# PSAE2, Photosystem I reaction center subunit IV B, chloroplastic, Arabidopsis thaliana

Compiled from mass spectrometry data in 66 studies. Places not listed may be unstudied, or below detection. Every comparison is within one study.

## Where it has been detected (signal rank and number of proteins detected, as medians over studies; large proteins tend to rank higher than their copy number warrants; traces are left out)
* seedling (Arabidopsis thaliana with Actinacidiphila cocklensis) [#150 of 2400 (1 study)]
* seedling (Arabidopsis thaliana with Actinacidiphila bryophytorum) [#170 of 2400 (1 study)]
* leaf [#200 of 2300 (16 studies, middle half 130 to 360)]
* mature pollen [#320 of 3700 (1 study)]
* whole plant [#370 of 4600 (5 studies, 84 to 1800)]
* rosette [#340 of 3100 (4 studies, 150 to 700)]
* leaf epidermis (Arabidopsis thaliana with Fusarium graminearum) [#360 of 3600 (1 study)]
* leaf epidermis [#440 of 3700 (1 study)]
* shoot [#500 of 4100 (6 studies, 51 to 2400)]
* seedling [#560 of 3100 (15 studies, middle half 290 to 760)]
* phyllosphere (Methylobacterium extorquens with Arabidopsis thaliana) [#690 of 2200 (1 study)]
* seed [#1100 of 4400 (2 studies, 720 to 1400)]
* dry seed [#1000 of 2800 (1 study)]
* root [#2500 of 3900 (2 studies, 1800 to 3100)]
* cell suspension culture [#3100 of 4800 (1 study)]

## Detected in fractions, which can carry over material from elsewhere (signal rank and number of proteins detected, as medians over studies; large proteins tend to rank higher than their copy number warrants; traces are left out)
* shoot, thylakoids [#74 of 2600 (1 study)]
* leaf, thylakoid membranes [#76 of 1100 (3 studies, 37 to 98)]
* leaf, chloroplasts [#120 of 1400 (1 study)]
* thylakoid, stroma lamellae [#81 of 410 (1 study)]
* leaf, cell wall [#300 of 2300 (1 study)]
* leaf, membranes [#380 of 2600 (1 study)]
* hypocotyl, cytosol [#450 of 1700 (1 study)]
* root, plasma membrane [#770 of 4800 (1 study)]

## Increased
* YFP-AFP2 overexpression vs dwa1 dwa2 double mutant, both in dwa1 dwa2 background, in dry seeds of Arabidopsis thaliana: 2.3-fold (n=3)
* 72 h vs 48 h after imbibition, in seeds of Arabidopsis thaliana Col-0: 46-fold (n=3)
* 12 h white light vs 0 h (etiolated), in whole seedlings of Arabidopsis thaliana Col-0 grown 3 days in the dark: 1.7-fold (n=3)
* 24 h white light vs 0 h (etiolated), in whole seedlings of Arabidopsis thaliana Col-0 grown 3 days in the dark: 5-fold (n=3)
* 48 h white light vs 0 h (etiolated), in whole seedlings of Arabidopsis thaliana Col-0 grown 3 days in the dark: 7-fold (n=3)
* 72 h white light vs 0 h (etiolated), in whole seedlings of Arabidopsis thaliana Col-0 grown 3 days in the dark: 15-fold (n=3)
* 96 h white light vs 0 h (etiolated), in whole seedlings of Arabidopsis thaliana Col-0 grown 3 days in the dark: 18-fold (n=3)
* heat acclimation (37 °C, 4.5 h) vs control 22 °C, rof1 rof2 double mutant, in rof1 rof2 double mutant Arabidopsis thaliana seedlings: 2.2-fold (n=3)
* light-grown vs dark-grown, in Arabidopsis thaliana cell suspension cultures: 7.5-fold (n=4)

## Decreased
* combined high light and chilling stress (72 h) vs control conditions, in Col-0, in rosette leaves of Arabidopsis thaliana Col-0 plants: 1.7-fold (n=3)
* iron deficiency vs control, in rosette leaves of hydroponically grown Arabidopsis thaliana Col-0 plants: 2.8-fold (n=4)
* simultaneous copper and iron deficiency vs control, in rosette leaves of hydroponically grown Arabidopsis thaliana Col-0 plants: 2.2-fold (n=4)
* pNHP1 line vs wild type, in leaves of 28-day-old Arabidopsis thaliana plants: 1.5-fold (n=3)
* gun1-101 clpc1 double mutant (20 days) vs wild type (11 days), in seedlings of Arabidopsis thaliana Col-0: 2.7-fold (n=3)
* rof1 rof2 double mutant vs wild type, both at 22 °C, in rof1 rof2 double mutant Arabidopsis thaliana seedlings vs wild-type Arabidopsis thaliana seedlings: 2.6-fold (n=3)
* lincomycin vs untreated, in Col-0, in 6-day-old Arabidopsis thaliana Col-0 seedlings: quantified only in Col-0 control (n=3)
* lincomycin vs untreated, in gun1-102 mutant, in 6-day-old Arabidopsis thaliana gun1-102 mutant seedlings: quantified only in gun1 control (n=3)
* var1-1 mutant vs wild type, under cold stress at 12 °C, in whole Arabidopsis thaliana plants: 12-fold (n=3)
* proUBQ10::sfGFP-MfnG (OMY-producing) vs wild type, in shoots of 14-day-old Arabidopsis thaliana seedlings grown on MS Gelzan plates: 2.7-fold (n=3)
* carbon starvation vs control with carbon, in Arabidopsis thaliana Col-0 plants: 2.9-fold (n=4)
* nitrogen starvation vs control with nitrogen, in Arabidopsis thaliana Col-0 plants: 1.6-fold (n=4)
* carbon starvation vs control with carbon, in atg5 knockout, in Arabidopsis thaliana plants: 5.3-fold (n=4)
* nitrogen starvation vs control with nitrogen, in atg5 knockout, in Arabidopsis thaliana plants: 1.5-fold (n=4); this study has 2 more such comparisons

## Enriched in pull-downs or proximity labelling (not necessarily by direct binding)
* TurboID-YFP-LTI6b pull-down vs untagged rhm1-1 background, in streptavidin pull-downs from biotin-treated rhm1-1 mutant seedlings expressing TurboID-YFP-LTI6b vs streptavidin pull-downs from biotin-treated rhm1-1 mutant seedlings without TurboID construct: quantified only in LTI6b in rhm1-1 (n=3)
* NRL5-miniTurbo pull-down vs promoter-only YFP-miniTurbo, both under low water potential, in miniTurbo proximity-labelling pull-downs from Arabidopsis thaliana seedlings: 2.3-fold (n=4)